== Arabidopsis thaliana At4g26450 Uncharacterized protein At4g26450 ==

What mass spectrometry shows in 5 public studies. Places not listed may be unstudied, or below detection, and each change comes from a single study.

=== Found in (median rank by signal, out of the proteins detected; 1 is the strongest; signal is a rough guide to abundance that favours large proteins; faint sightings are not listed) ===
• whole plant — no. 4900 of 10000 (1 study)

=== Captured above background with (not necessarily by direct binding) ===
• anti-GFP pull-downs from nuclear extracts of induced inflorescences of Arabidopsis thaliana pSPL:SPL-GFP pAP1:AP1-GR ap1 cal plants at 9 days after induction vs nuclear extracts of induced inflorescences of Arabidopsis thaliana pSPL:SPL-GFP pAP1:AP1-GR ap1 cal plants at 9 days after induction | SPL-GFP anti-GFP pull-down vs input | 3.7× (n=4)
• streptavidin pull-downs from 10-day-old Arabidopsis thaliana seedlings | ACINUS-TurboID vs TurboID-YFP control | 4.6× (n=3)
• streptavidin pull-downs from 10-day-old Arabidopsis thaliana seedlings | ACINUSΔRSB-TurboID vs TurboID-YFP control | 4.6× (n=3)
• streptavidin pull-downs from 10-day-old Arabidopsis thaliana seedlings | PININ-TurboID vs TurboID-YFP control | 38× (n=3)
• streptavidin pull-downs from 10-day-old Arabidopsis thaliana seedlings | SR45-TurboID vs TurboID-YFP control | 2.8× (n=3)
• anti-GFP pull-downs from total extracts of 10-day-old Arabidopsis thaliana seedlings | ACINUS-VENUS-TurboID pull-down vs YFP-TurboID control pull-down | 2.1× (n=3)
• GFP-trap pull-downs from nuclei of Arabidopsis thaliana shoot tissue | AP1 pull-down vs YFP alone | 8.1× (n=3)
• GFP-trap pull-downs from nuclei of Arabidopsis thaliana shoot tissue | CHR4 pull-down vs YFP alone | 4× (n=3)